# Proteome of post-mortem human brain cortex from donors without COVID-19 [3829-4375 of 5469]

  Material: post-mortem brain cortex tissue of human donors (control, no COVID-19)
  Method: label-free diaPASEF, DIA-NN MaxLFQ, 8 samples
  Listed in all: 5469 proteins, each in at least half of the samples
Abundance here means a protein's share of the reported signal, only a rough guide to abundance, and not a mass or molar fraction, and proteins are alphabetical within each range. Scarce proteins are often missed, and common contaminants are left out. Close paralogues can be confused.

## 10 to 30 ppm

| symbol | protein name |
| --- | --- |
| AASS | Alpha-aminoadipic semialdehyde synthase, mitochondrial |
| ABCB10 | ATP-binding cassette sub-family B member 10, mitochondrial |
| ABCG2 | Broad substrate specificity ATP-binding cassette transporter ABCG2 |
| ABHD17B | Alpha/beta hydrolase domain-containing protein 17B |
| ABHD4 | (Lyso)-N-acylphosphatidylethanolamine lipase |
| ABL2 | Tyrosine-protein kinase ABL2 |
| ABRAXAS2 | BRISC complex subunit Abraxas 2 |
| ACBD6 | Acyl-CoA-binding domain-containing protein 6 |
| ACOT1 | Acyl-coenzyme A thioesterase 1 |
| ACOX1 | Peroxisomal acyl-coenzyme A oxidase 1 |
| ACTL6B | Actin-like protein 6B |
| ADCK5 | Uncharacterized aarF domain-containing protein kinase 5 |
| ADCY9 | Adenylate cyclase type 9 |
| ADGRB2 | Adhesion G protein-coupled receptor B2 |
| ADGRB3 | Adhesion G protein-coupled receptor B3 |
| ADHFE1 | Hydroxyacid-oxoacid transhydrogenase, mitochondrial |
| ADSL | Adenylosuccinate lyase |
| AGO1 | Protein argonaute-1 |
| AGTPBP1 | Cytosolic carboxypeptidase 1 |
| AIF1 | Allograft inflammatory factor 1 |
| AIFM3 | Apoptosis-inducing factor 3 |
| AKAP5 | A-kinase anchor protein 5 |
| AKR1C2 | Aldo-keto reductase family 1 member C2 |
| ALDH16A1 | Aldehyde dehydrogenase family 16 member A1 |
| ALDH18A1 | Delta-1-pyrroline-5-carboxylate synthase |
| ALG1 | Chitobiosyldiphosphodolichol beta-mannosyltransferase |
| ALG11 | GDP-Man:Man(3)GlcNAc(2)-PP-Dol alpha-1,2-mannosyltransferase |
| ALKBH4 | Alpha-ketoglutarate-dependent dioxygenase alkB homolog 4 |
| ALS2 | Alsin |
| AMACR | Alpha-methylacyl-CoA racemase |
| ANKH | Mineralization regulator ANKH |
| ANKRD13D | Ankyrin repeat domain-containing protein 13D |
| ANKRD28 | Serine/threonine-protein phosphatase 6 regulatory ankyrin repeat subunit A |
| ANP32E | Acidic leucine-rich nuclear phosphoprotein 32 family member E |
| AOC3 | Amine oxidase [copper-containing] 3 |
| AP3B1 | AP-3 complex subunit beta-1 |
| AP3S2 | AP-3 complex subunit sigma-2 |
| APBA1 | Amyloid-beta A4 precursor protein-binding family A member 1 |
| APIP | Methylthioribulose-1-phosphate dehydratase |
| APOH | Beta-2-glycoprotein 1 |
| APOOL | MICOS complex subunit MIC27 |
| ARHGAP17 | Rho GTPase-activating protein 17 |
| ARL2BP | ADP-ribosylation factor-like protein 2-binding protein |
| ARRB2 | Beta-arrestin-2 |
| ASAP2 | Arf-GAP with SH3 domain, ANK repeat and PH domain-containing protein 2 |
| ATG16L1 | Autophagy-related protein 16-1 |
| ATG5 | Autophagy protein 5 |
| ATP13A2 | Polyamine-transporting ATPase 13A2 |
| ATP2C1 | Calcium-transporting ATPase type 2C member 1 |
| ATXN2L | Ataxin-2-like protein |
| B3GAT1 | Galactosylgalactosylxylosylprotein 3-beta-glucuronosyltransferase 1 |
| BCAR1 | Breast cancer anti-estrogen resistance protein 1 |
| BECN1 | Beclin-1 |
| BIN3 | Bridging integrator 3 |
| BORCS5 | BLOC-1-related complex subunit 5 |
| BROX | BRO1 domain-containing protein BROX |
| BST2 | Bone marrow stromal antigen 2 |
| BTBD17 | BTB/POZ domain-containing protein 17 |
| BTN2A1 | Butyrophilin subfamily 2 member A1 |
| BTN3A3 | Butyrophilin subfamily 3 member A3 |
| BUD31 | Protein BUD31 homolog |
| C1QA | Complement C1q subcomponent subunit A |
| C1QTNF4 | Complement C1q tumor necrosis factor-related protein 4 |
| C2CD2 | C2 domain-containing protein 2 |
| C4B | Complement C4-B |
| C4BPA | C4b-binding protein alpha chain |
| C9 | Complement component C9 |
| CA8 | Carbonic anhydrase-related protein |
| CACNB4 | Voltage-dependent L-type calcium channel subunit beta-4 |
| CAMLG | Guided entry of tail-anchored proteins factor CAMLG |
| CASP3 | Caspase-3 |
| CAV1 | Caveolin-1 |
| CBFB | Core-binding factor subunit beta |
| CBLB | E3 ubiquitin-protein ligase CBL-B |
| CCAR1 | Cell division cycle and apoptosis regulator protein 1 |
| CCDC88A | Girdin |
| CCDC93 | Coiled-coil domain-containing protein 93 |
| CD109 | CD109 antigen |
| CD163 | Scavenger receptor cysteine-rich type 1 protein M130 |
| CD55 | Complement decay-accelerating factor |
| CD63 | CD63 antigen |
| CDC42BPA | Serine/threonine-protein kinase MRCK alpha |
| CELSR2 | Cadherin EGF LAG seven-pass G-type receptor 2 |
| CEMIP2 | Cell surface hyaluronidase CEMIP2 |
| CERS1 | Ceramide synthase 1 |
| CFI | Complement factor I |
| CHD4 | Chromodomain-helicase-DNA-binding protein 4 |
| CHMP1A | Charged multivesicular body protein 1a |
| CIAO1 | Probable cytosolic iron-sulfur protein assembly protein CIAO1 |
| CIAO3 | Cytosolic iron-sulfur assembly component 3 |
| CLPTM1 | Putative lipid scramblase CLPTM1 |
| CLYBL | Citramalyl-CoA lyase, mitochondrial |
| CMIP | C-Maf-inducing protein |
| CNK3/IPCEF1 | CNK3/IPCEF1 fusion protein |
| CNPY3 | Protein canopy homolog 3 |
| CNPY4 | Protein canopy homolog 4 |
| COA1 | Cytochrome c oxidase assembly factor 1 homolog |
| COA6 | Cytochrome c oxidase assembly factor 6 homolog |
| COG6 | Conserved oligomeric Golgi complex subunit 6 |
| COMMD1 | COMM domain-containing protein 1 |
| COMTD1 | Catechol O-methyltransferase domain-containing protein 1 |
| COPS7B | COP9 signalosome complex subunit 7b |
| COPZ1 | Coatomer subunit zeta-1 |
| COQ10A | Coenzyme Q-binding protein COQ10 homolog A, mitochondrial |
| CORO2A | Coronin-2A |
| CPS1 | Carbamoyl-phosphate synthase [ammonia], mitochondrial |
| CPSF3 | Cleavage and polyadenylation specificity factor subunit 3 |
| CPSF7 | Cleavage and polyadenylation specificity factor subunit 7 |
| CRADD | Death domain-containing protein CRADD |
| CRIP2 | Cysteine-rich protein 2 |
| CSPG4 | Chondroitin sulfate proteoglycan 4 |
| CSTF2 | Cleavage stimulation factor subunit 2 |
| CTNNA3 | Catenin alpha-3 |
| CTPS2 | CTP synthase 2 |
| CTTNBP2 | Cortactin-binding protein 2 |
| CUL4A | Cullin-4A |
| CYLD | Ubiquitin carboxyl-terminal hydrolase CYLD |
| CYP4X1 | Cytochrome P450 4X1 |
| CYP51A1 | Lanosterol 14-alpha demethylase |
| CYTH1 | Cytohesin-1 |
| DAZAP1 | DAZ-associated protein 1 |
| DCC | Netrin receptor DCC |
| DCTD | Deoxycytidylate deaminase |
| DCX | Neuronal migration protein doublecortin |
| DDI2 | Protein DDI1 homolog 2 |
| DDX19A/DDX19B | ATP-dependent RNA helicase DDX19A |
| DENND10 | DENN domain-containing protein 10 |
| DERL1 | Derlin-1 |
| DFFA | DNA fragmentation factor subunit alpha |
| DGKE | Diacylglycerol kinase epsilon |
| DGKQ | Diacylglycerol kinase theta |
| DHRS11 | Dehydrogenase/reductase SDR family member 11 |
| DHRS7B | Dehydrogenase/reductase SDR family member 7B |
| DHTKD1 | 2-oxoadipate dehydrogenase complex component E1 |
| DIAPH1 | Protein diaphanous homolog 1 |
| DIAPH2 | Protein diaphanous homolog 2 |
| DLGAP4 | Disks large-associated protein 4 |
| DMXL1 | DmX-like protein 1 |
| DNAJB14 | DnaJ homolog subfamily B member 14 |
| DNAJC10 | DnaJ homolog subfamily C member 10 |
| DNAJC17 | DnaJ homolog subfamily C member 17 |
| DOCK1 | Dedicator of cytokinesis protein 1 |
| DOCK5 | Dedicator of cytokinesis protein 5 |
| DOHH | Deoxyhypusine hydroxylase |
| DPCD | Protein DPCD |
| DRAP1 | Dr1-associated corepressor |
| DTD2 | D-aminoacyl-tRNA deacylase 2 |
| DTNA | Dystrobrevin alpha |
| DYNLL2 | Dynein light chain 2, cytoplasmic |
| DYRK1A | Dual specificity tyrosine-phosphorylation-regulated kinase 1A |
| EFNB3 | Ephrin-B3 |
| EIF1AX | Eukaryotic translation initiation factor 1A, X-chromosomal |
| EIF2B4 | Translation initiation factor eIF2B subunit delta |
| ELANE | Neutrophil elastase |
| ELFN2 | Protein phosphatase 1 regulatory subunit 29 |
| ELP2 | Elongator complex protein 2 |
| EMC7 | Endoplasmic reticulum membrane protein complex subunit 7 |
| EML3 | Echinoderm microtubule-associated protein-like 3 |
| EML4 | Echinoderm microtubule-associated protein-like 4 |
| ENTPD1 | Ectonucleoside triphosphate diphosphohydrolase 1 |
| ENTPD3 | Ectonucleoside triphosphate diphosphohydrolase 3 |
| ENY2 | Transcription and mRNA export factor ENY2 |
| EPHX4 | Epoxide hydrolase 4 |
| ERBIN | Erbin |
| ERC1 | ELKS/Rab6-interacting/CAST family member 1 |
| EVI5L | EVI5-like protein |
| F8A1 | 40-kDa huntingtin-associated protein |
| FA2H | Fatty acid 2-hydroxylase |
| FAM114A2 | Protein FAM114A2 |
| FAM120B | Constitutive coactivator of peroxisome proliferator-activated receptor gamma |
| FAM50A | Protein FAM50A |
| FAM81A | Protein FAM81A |
| FAM91A1 | Protein FAM91A1 |
| FAM98A | Protein FAM98A |
| FBL | rRNA 2'-O-methyltransferase fibrillarin |
| FBLN1 | Fibulin-1 |
| FBN1 | Fibrillin-1 |
| FBXO6 | F-box only protein 6 |
| FCGRT | IgG receptor FcRn large subunit p51 |
| FERMT3 | Fermitin family homolog 3 |
| FGD4 | FYVE, RhoGEF and PH domain-containing protein 4 |
| FMOD | Fibromodulin |
| FMR1 | Fragile X messenger ribonucleoprotein 1 |
| FOXRED1 | FAD-dependent oxidoreductase domain-containing protein 1 |
| FXR2 | RNA-binding protein FXR2 |
| GABRA5 | Gamma-aminobutyric acid receptor subunit alpha-5 |
| GATC | Glutamyl-tRNA(Gln) amidotransferase subunit C, mitochondrial |
| GBA2 | Non-lysosomal glucosylceramidase |
| GFER | FAD-linked sulfhydryl oxidase ALR |
| GGA1 | ADP-ribosylation factor-binding protein GGA1 |
| GHDC | GH3 domain-containing protein |
| GHITM | Growth hormone-inducible transmembrane protein |
| GLYR1 | Cytokine-like nuclear factor N-PAC |
| GMFG | Glia maturation factor gamma |
| GMPR | GMP reductase 1 |
| GNPDA2 | Glucosamine-6-phosphate deaminase 2 |
| GOLGA3 | Golgin subfamily A member 3 |
| GOLM2 | Protein GOLM2 |
| GPAA1 | GPI-anchor transamidase component GPAA1 |
| GPC4 | Glypican-4 |
| GPT | Alanine aminotransferase 1 |
| GRIA1 | Glutamate receptor 1 |
| GRIK2 | Glutamate receptor ionotropic, kainate 2 |
| GRK6 | G protein-coupled receptor kinase 6 |
| GRWD1 | Glutamate-rich WD repeat-containing protein 1 |
| GSPT2 | Eukaryotic peptide chain release factor GTP-binding subunit ERF3B |
| GSTM5 | Glutathione S-transferase Mu 5 |
| GSTT2B | Glutathione S-transferase theta-2B |
| GTF2F2 | General transcription factor IIF subunit 2 |
| GTF2I | General transcription factor II-I |
| HACE1 | E3 ubiquitin-protein ligase HACE1 |
| HCCS | Holocytochrome c-type synthase |
| HDDC3 | Guanosine-3',5'-bis(diphosphate) 3'-pyrophosphohydrolase MESH1 |
| HDHD5 | Haloacid dehalogenase-like hydrolase domain-containing 5 |
| HECTD3 | E3 ubiquitin-protein ligase HECTD3 |
| HERC1 | Probable E3 ubiquitin-protein ligase HERC1 |
| HHATL | Protein-cysteine N-palmitoyltransferase HHAT-like protein |
| HIGD2A | HIG1 domain family member 2A, mitochondrial |
| HIKESHI | Protein Hikeshi |
| HLA-B | HLA class I histocompatibility antigen, B alpha chain |
| HLA-DPA1 | HLA class II histocompatibility antigen, DP alpha 1 chain |
| HMBS | Porphobilinogen deaminase |
| HMOX1 | Heme oxygenase 1 |
| HNRNPF | Heterogeneous nuclear ribonucleoprotein F |
| HNRNPLL | Heterogeneous nuclear ribonucleoprotein L-like |
| HOMER2 | Homer protein homolog 2 |
| HOPX | Homeodomain-only protein |
| HRG | Histidine-rich glycoprotein |
| HS1BP3 | HCLS1-binding protein 3 |
| ICA1 | Islet cell autoantigen 1 |
| IDE | Insulin-degrading enzyme |
| IGF2R | Cation-independent mannose-6-phosphate receptor |
| IGFALS | Insulin-like growth factor-binding protein complex acid labile subunit |
| IGFBP5 | Insulin-like growth factor-binding protein 5 |
| IGKV2-28/IGKV2-40/IGKV2D-40/… | Immunoglobulin kappa variable 2-28 |
| IGKV4-1 | Immunoglobulin kappa variable 4-1 |
| IL18 | Interleukin-18 |
| INSR | Insulin receptor |
| IRF3 | Interferon regulatory factor 3 |
| ISLR | Immunoglobulin superfamily containing leucine-rich repeat protein |
| ITGA3 | Integrin alpha-3 |
| ITPR2 | Inositol 1,4,5-trisphosphate-gated calcium channel ITPR2 |
| JMJD7 | Bifunctional peptidase and (3S)-lysyl hydroxylase JMJD7 |
| KAZN | Kazrin |
| KCNIP2 | A-type potassium channel modulatory protein KCNIP2 |
| KCNJ3 | G protein-activated inward rectifier potassium channel 1 |
| KIAA0930 | Uncharacterized protein KIAA0930 |
| KIDINS220 | Kinase D-interacting substrate of 220 kDa |
| KIF21B | Kinesin-like protein KIF21B |
| LACTB2 | Endoribonuclease LACTB2 |
| LAMA4 | Laminin subunit alpha-4 |
| LBR | Delta(14)-sterol reductase LBR |
| LEMD2 | LEM domain-containing protein 2 |
| LGALS9 | Galectin-9 |
| LMBRD2 | G-protein coupled receptor-associated protein LMBRD2 |
| LMCD1 | LIM and cysteine-rich domains protein 1 |
| LPCAT1 | Lysophosphatidylcholine acyltransferase 1 |
| LPCAT2 | Lysophosphatidylcholine acyltransferase 2 |
| LPCAT4 | Lysophospholipid acyltransferase LPCAT4 |
| LPGAT1 | Acyl-CoA:lysophosphatidylglycerol acyltransferase 1 |
| LRRC14 | Leucine-rich repeat-containing protein 14 |
| LRRC75A | Leucine-rich repeat-containing protein 75A |
| LRRC8B | Volume-regulated anion channel subunit LRRC8B |
| LSM14B | Protein LSM14 homolog B |
| MAGED2 | Melanoma-associated antigen D2 |
| MAGED4 | Melanoma-associated antigen D4 |
| MAN2A2 | Alpha-mannosidase 2x |
| MAP2K7 | Dual specificity mitogen-activated protein kinase kinase 7 |
| MAP3K7 | Mitogen-activated protein kinase kinase kinase 7 |
| MAP4K2 | Mitogen-activated protein kinase kinase kinase kinase 2 |
| MAPK6 | Mitogen-activated protein kinase 6 |
| MARCHF5 | E3 ubiquitin-protein ligase MARCHF5 |
| MARS2 | Methionine--tRNA ligase, mitochondrial |
| MAST1 | Microtubule-associated serine/threonine-protein kinase 1 |
| MB21D2 | Nucleotidyltransferase MB21D2 |
| MBLAC1 | Metallo-beta-lactamase domain-containing protein 1 |
| MCAT | Malonyl-CoA-acyl carrier protein transacylase, mitochondrial |
| MCF2L | Guanine nucleotide exchange factor DBS |
| MCRIP1 | Mapk-regulated corepressor-interacting protein 1 |
| MDP1 | Magnesium-dependent phosphatase 1 |
| MELTF | Melanotransferrin |
| MEMO1 | Protein MEMO1 |
| MFN1 | Mitofusin-1 |
| MICAL1 | [F-actin]-monooxygenase MICAL1 |
| MKRN2 | E3 ubiquitin-protein ligase makorin-2 |
| MON1B | Vacuolar fusion protein MON1 homolog B |
| MPV17 | Mitochondrial inner membrane protein Mpv17 |
| MRE11 | Double-strand break repair protein MRE11 |
| MRPL12 | Large ribosomal subunit protein bL12m |
| MRPL38 | Large ribosomal subunit protein mL38 |
| MRPL41 | Large ribosomal subunit protein mL41 |
| MRPL44 | Large ribosomal subunit protein mL44 |
| MRPL45 | Large ribosomal subunit protein mL45 |
| MRPL48 | Large ribosomal subunit protein mL48 |
| MRPS14 | Small ribosomal subunit protein uS14m |
| MRPS18A | Large ribosomal subunit protein mL66 |
| MRPS31 | Small ribosomal subunit protein mS31 |
| MSH2 | DNA mismatch repair protein Msh2 |
| MSMO1 | Methylsterol monooxygenase 1 |
| MTHFD2L | Bifunctional methylenetetrahydrofolate dehydrogenase/cyclohydrolase 2, mitochondrial |
| MTIF2 | Translation initiation factor IF-2, mitochondrial |
| MTMR12 | Myotubularin-related protein 12 |
| MX1 | Interferon-induced GTP-binding protein Mx1 |
| MYH2 | Myosin-2 |
| MYO1F | Unconventional myosin-If |
| MYOF | Myoferlin |
| NACAD | NAC-alpha domain-containing protein 1 |
| NAP1L5 | Nucleosome assembly protein 1-like 5 |
| NDUFAF1 | Complex I intermediate-associated protein 30, mitochondrial |
| NDUFAF6 | NADH dehydrogenase (ubiquinone) complex I, assembly factor 6 |
| NFIX | Nuclear factor 1 X-type |
| NGLY1 | Peptide-N(4)-(N-acetyl-beta-glucosaminyl)asparagine amidase |
| NINJ2 | Ninjurin-2 |
| NLGN1 | Neuroligin-1 |
| NNMT | Nicotinamide N-methyltransferase |
| NOP58 | Nucleolar protein 58 |
| NPC2 | NPC intracellular cholesterol transporter 2 |
| NRDC | Nardilysin |
| NUCB2 | Nucleobindin-2 |
| NUP107 | Nuclear pore complex protein Nup107 |
| NUP205 | Nuclear pore complex protein Nup205 |
| NUP85 | Nuclear pore complex protein Nup85 |
| NXN | Nucleoredoxin |
| OCIAD2 | OCIA domain-containing protein 2 |
| ODR4 | Protein odr-4 homolog |
| OS9 | Protein OS-9 |
| OSGEP | tRNA N6-adenosine threonylcarbamoyltransferase |
| OTUD7B | OTU domain-containing protein 7B |
| PACSIN3 | Protein kinase C and casein kinase substrate in neurons protein 3 |
| PAK5 | Serine/threonine-protein kinase PAK 5 |
| PANK2 | Pantothenate kinase 2, mitochondrial |
| PCYT1A | Choline-phosphate cytidylyltransferase A |
| PDE10A | cAMP and cAMP-inhibited cGMP 3',5'-cyclic phosphodiesterase 10A |
| PDK1 | [Pyruvate dehydrogenase (acetyl-transferring)] kinase isozyme 1, mitochondrial |
| PDLIM4 | PDZ and LIM domain protein 4 |
| PDPR | Pyruvate dehydrogenase phosphatase regulatory subunit, mitochondrial |
| PDXDC1 | Pyridoxal-dependent decarboxylase domain-containing protein 1 |
| PECAM1 | Platelet endothelial cell adhesion molecule |
| PGGT1B | Geranylgeranyl transferase type-1 subunit beta |
| PHACTR3 | Phosphatase and actin regulator 3 |
| PHKA2 | Phosphorylase b kinase regulatory subunit alpha, liver isoform |
| PHKG1 | Phosphorylase b kinase gamma catalytic chain, skeletal muscle/heart isoform |
| PIK3C2A | Phosphatidylinositol 4-phosphate 3-kinase C2 domain-containing subunit alpha |
| PIK3C3 | Phosphatidylinositol 3-kinase catalytic subunit type 3 |
| PIK3CA | Phosphatidylinositol 4,5-bisphosphate 3-kinase catalytic subunit alpha isoform |
| PIP5KL1 | Phosphatidylinositol 4-phosphate 5-kinase-like protein 1 |
| PIPOX | Peroxisomal sarcosine oxidase |
| PLA2G6 | 85/88 kDa calcium-independent phospholipase A2 |
| PLAAT3 | Phospholipase A and acyltransferase 3 |
| PLCB3 | 1-phosphatidylinositol 4,5-bisphosphate phosphodiesterase beta-3 |
| PLEKHA5 | Pleckstrin homology domain-containing family A member 5 |
| PLXNB3 | Plexin-B3 |
| POGLUT1 | Protein O-glucosyltransferase 1 |
| POLR1C | DNA-directed RNA polymerases I and III subunit RPAC1 |
| POLRMT | DNA-directed RNA polymerase, mitochondrial |
| PPFIA1 | Liprin-alpha-1 |
| PPIP5K1 | Inositol hexakisphosphate and diphosphoinositol-pentakisphosphate kinase 1 |
| PPM1K | Protein phosphatase Mn(2+)-dependent 1K |
| PPM1L | Protein phosphatase 1L |
| PPP2R5A | Serine/threonine-protein phosphatase 2A 56 kDa regulatory subunit alpha isoform |
| PPP4C | Serine/threonine-protein phosphatase 4 catalytic subunit |
| PPP6R1 | Serine/threonine-protein phosphatase 6 regulatory subunit 1 |
| PPP6R3 | Serine/threonine-protein phosphatase 6 regulatory subunit 3 |
| PRKAG1 | 5'-AMP-activated protein kinase subunit gamma-1 |
| PRKAG2 | 5'-AMP-activated protein kinase subunit gamma-2 |
| PRKG1 | cGMP-dependent protein kinase 1 |
| PRMT8 | Protein arginine N-methyltransferase 8 |
| PROS1 | Vitamin K-dependent protein S |
| PRP4K | Serine/threonine-protein kinase PRP4 homolog |
| PRTFDC1 | Phosphoribosyltransferase domain-containing protein 1 |
| PSMG1 | Proteasome assembly chaperone 1 |
| PTCD3 | Small ribosomal subunit protein mS39 |
| PTDSS1 | Phosphatidylserine synthase 1 |
| PTGS1 | Prostaglandin G/H synthase 1 |
| PTPMT1 | Phosphatidylglycerophosphatase and protein-tyrosine phosphatase 1 |
| PTPRK | Receptor-type tyrosine-protein phosphatase kappa |
| QPCT | Glutaminyl-peptide cyclotransferase |
| QSOX1 | Sulfhydryl oxidase 1 |
| RAB33A | Ras-related protein Rab-33A |
| RAB37 | Ras-related protein Rab-37 |
| RAB9A | Ras-related protein Rab-9A |
| RAD50 | DNA repair protein RAD50 |
| RANBP2 | E3 SUMO-protein ligase RanBP2 |
| RANBP3 | Ran-binding protein 3 |
| RASGRP2 | RAS guanyl-releasing protein 2 |
| RBBP5 | Retinoblastoma-binding protein 5 |
| RBBP7 | Histone-binding protein RBBP7 |
| RBM4 | RNA-binding protein 4 |
| RBP4 | Retinol-binding protein 4 |
| RBP7 | Retinoid-binding protein 7 |
| REEP2 | Receptor expression-enhancing protein 2 |
| REEP6 | Receptor expression-enhancing protein 6 |
| RELA | Transcription factor p65 |
| RENBP | N-acylglucosamine 2-epimerase |
| REPS1 | RalBP1-associated Eps domain-containing protein 1 |
| REPS2 | RalBP1-associated Eps domain-containing protein 2 |
| RGN | Regucalcin |
| RGS14 | Regulator of G-protein signaling 14 |
| RHBDD2 | Rhomboid domain-containing protein 2 |
| RHOT2 | Mitochondrial Rho GTPase 2 |
| RIN1 | Ras and Rab interactor 1 |
| RING1 | E3 ubiquitin-protein ligase RING1 |
| RLBP1 | Retinaldehyde-binding protein 1 |
| RNASET2 | Ribonuclease T2 |
| RNF214 | RING finger protein 214 |
| RNF25 | E3 ubiquitin-protein ligase RNF25 |
| RNMT | mRNA cap guanine-N(7) methyltransferase |
| RUFY2 | RUN and FYVE domain-containing protein 2 |
| S1PR5 | Sphingosine 1-phosphate receptor 5 |
| SAA4 | Serum amyloid A-4 protein |
| SARM1 | NAD(+) hydrolase SARM1 |
| SASH1 | SAM and SH3 domain-containing protein 1 |
| SCAF8 | SR-related and CTD-associated factor 8 |
| SCAMP2 | Secretory carrier-associated membrane protein 2 |
| SCN3A | Sodium channel protein type 3 subunit alpha |
| SEC61B | Protein transport protein Sec61 subunit beta |
| SEL1L | Protein sel-1 homolog 1 |
| SELENOP | Selenoprotein P |
| SEPHS2 | Selenide, water dikinase 2 |
| SERINC1 | Serine incorporator 1 |
| SERPIND1 | Heparin cofactor 2 |
| SERPINH1 | Serpin H1 |
| SESTD1 | SEC14 domain and spectrin repeat-containing protein 1 |
| SETD3 | Actin-histidine N-methyltransferase |
| SF3A2 | Splicing factor 3A subunit 2 |
| SF3B6 | Splicing factor 3B subunit 6 |
| SGSM1 | Small G protein signaling modulator 1 |
| SH2B1 | SH2B adapter protein 1 |
| SH2D5 | SH2 domain-containing protein 5 |
| SHFL | Shiftless antiviral inhibitor of ribosomal frameshifting protein |
| SHMT1 | Serine hydroxymethyltransferase, cytosolic |
| SIRT3 | NAD-dependent protein deacetylase sirtuin-3, mitochondrial |
| SLC12A9 | Solute carrier family 12 member 9 |
| SLC25A14 | Brain mitochondrial carrier protein 1 |
| SLC25A42 | Mitochondrial coenzyme A transporter SLC25A42 |
| SLC29A1 | Equilibrative nucleoside transporter 1 |
| SLC43A2 | Large neutral amino acids transporter small subunit 4 |
| SLC4A7 | Sodium bicarbonate cotransporter 3 |
| SLC6A9 | Sodium- and chloride-dependent glycine transporter 1 |
| SLC7A1 | High affinity cationic amino acid transporter 1 |
| SLMAP | Sarcolemmal membrane-associated protein |
| SLTM | SAFB-like transcription modulator |
| SMARCA5 | SWI/SNF-related matrix-associated actin-dependent regulator of chromatin subfamily A member 5 |
| SMARCE1 | SWI/SNF-related matrix-associated actin-dependent regulator of chromatin subfamily E member 1 |
| SMC3 | Structural maintenance of chromosomes protein 3 |
| SMPD3 | Sphingomyelin phosphodiesterase 3 |
| SNAP29 | Synaptosomal-associated protein 29 |
| SNX8 | Sorting nexin-8 |
| SOS1 | Son of sevenless homolog 1 |
| SPAST | Spastin |
| SPECC1L | Cytospin-A |
| SPTLC1 | Serine palmitoyltransferase 1 |
| SPTLC2 | Serine palmitoyltransferase 2 |
| SRP72 | Signal recognition particle subunit SRP72 |
| SRPRA | Signal recognition particle receptor subunit alpha |
| SRRM2 | Serine/arginine repetitive matrix protein 2 |
| SRSF11 | Serine/arginine-rich splicing factor 11 |
| SRSF4 | Serine/arginine-rich splicing factor 4 |
| SRSF5 | Serine/arginine-rich splicing factor 5 |
| SRXN1 | Sulfiredoxin-1 |
| STARD10 | START domain-containing protein 10 |
| STAT6 | Signal transducer and activator of transcription 6 |
| STAU1 | Double-stranded RNA-binding protein Staufen homolog 1 |
| STK10/SLK | Serine/threonine-protein kinase 10 |
| STK11IP | Serine/threonine-protein kinase 11-interacting protein |
| STMN3 | Stathmin-3 |
| STON2 | Stonin-2 |
| STRN4 | Striatin-4 |
| STS | Steryl-sulfatase |
| STX18 | Syntaxin-18 |
| STX5 | Syntaxin-5 |
| STXBP2 | Syntaxin-binding protein 2 |
| SUN1 | SUN domain-containing protein 1 |
| SUN2 | SUN domain-containing protein 2 |
| SUPT16H | FACT complex subunit SPT16 |
| SUPV3L1 | ATP-dependent RNA helicase SUPV3L1, mitochondrial |
| SUSD2 | Sushi domain-containing protein 2 |
| SYT11 | Synaptotagmin-11 |
| SYTL2 | Synaptotagmin-like protein 2 |
| TAP1 | Antigen peptide transporter 1 |
| TBC1D1 | TBC1 domain family member 1 |
| TBC1D22A | TBC1 domain family member 22A |
| TBC1D4 | TBC1 domain family member 4 |
| TBL1XR1 | F-box-like/WD repeat-containing protein TBL1XR1 |
| TECPR1 | Tectonin beta-propeller repeat-containing protein 1 |
| TECPR2 | Tectonin beta-propeller repeat-containing protein 2 |
| TFCP2 | Alpha-globin transcription factor CP2 |
| THEMIS | Protein THEMIS |
| THOC3 | THO complex subunit 3 |
| THOC5 | THO complex subunit 5 |
| THRAP3 | Thyroid hormone receptor-associated protein 3 |
| THUMPD1 | THUMP domain-containing protein 1 |
| TIA1 | Cytotoxic granule associated RNA binding protein TIA1 |
| TM9SF3 | Transmembrane 9 superfamily member 3 |
| TM9SF4 | Transmembrane 9 superfamily member 4 |
| TMED1 | Transmembrane emp24 domain-containing protein 1 |
| TMEM119 | Transmembrane protein 119 |
| TMEM132B | Transmembrane protein 132B |
| TMEM231 | Transmembrane protein 231 |
| TMEM63A | Mechanosensitive cation channel TMEM63A |
| TMPPE | Transmembrane protein with metallophosphoesterase domain |
| TMSB10 | Thymosin beta-10 |
| TNS3 | Tensin-3 |
| TOR1A | Torsin-1A |
| TP53I11 | Tumor protein p53-inducible protein 11 |
| TPBG | Trophoblast glycoprotein |
| TPMT | Thiopurine S-methyltransferase |
| TRAPPC2/TRAPPC2B | Trafficking protein particle complex subunit 2 |
| TRAPPC2L | Trafficking protein particle complex subunit 2-like protein |
| TRAPPC8 | Trafficking protein particle complex subunit 8 |
| TREML1 | Trem-like transcript 1 protein |
| TRIM25 | E3 ubiquitin/ISG15 ligase TRIM25 |
| TRIP12 | E3 ubiquitin-protein ligase TRIP12 |
| TSC1 | Hamartin |
| TSC22D2 | TSC22 domain family protein 2 |
| TTC39C | Tetratricopeptide repeat protein 39C |
| TUBG1 | Tubulin gamma-1 chain |
| TUBGCP2 | Gamma-tubulin complex component 2 |
| TUBGCP3 | Gamma-tubulin complex component 3 |
| TUSC3 | Dolichyl-diphosphooligosaccharide--protein glycosyltransferase subunit TUSC3 |
| TYRO3 | Tyrosine-protein kinase receptor TYRO3 |
| UBAC1 | Ubiquitin-associated domain-containing protein 1 |
| UBAP2L | Ubiquitin-associated protein 2-like |
| UBE2E1/UBE2E3/UBE2E2 | Ubiquitin-conjugating enzyme E2 E1 |
| UBE2L6 | Ubiquitin/ISG15-conjugating enzyme E2 L6 |
| UBE2R2 | Ubiquitin-conjugating enzyme E2 R2 |
| UBE4B | Ubiquitin conjugation factor E4 B |
| UBFD1 | Ubiquitin domain-containing protein UBFD1 |
| UBR1 | E3 ubiquitin-protein ligase UBR1 |
| UBXN4 | UBX domain-containing protein 4 |
| UNC13C | Protein unc-13 homolog C |
| USP24 | Ubiquitin carboxyl-terminal hydrolase 24 |
| USP25 | Ubiquitin carboxyl-terminal hydrolase 25 |
| USP4 | Ubiquitin carboxyl-terminal hydrolase 4 |
| VAMP5 | Vesicle-associated membrane protein 5 |
| VASN | Vasorin |
| VASP | Vasodilator-stimulated phosphoprotein |
| VPS26C | Vacuolar protein sorting-associated protein 26C |
| VPS39 | Vam6/Vps39-like protein |
| WDR18 | WD repeat-containing protein 18 |
| WDR41 | WD repeat-containing protein 41 |
| XRCC1 | DNA repair protein XRCC1 |
| ZDHHC5 | Palmitoyltransferase ZDHHC5 |
| ZFR | Zinc finger RNA-binding protein |
| ZSCAN18 | Zinc finger and SCAN domain-containing protein 18 |
| ZYG11B | Protein zyg-11 homolog B |
| ZYX | Zyxin |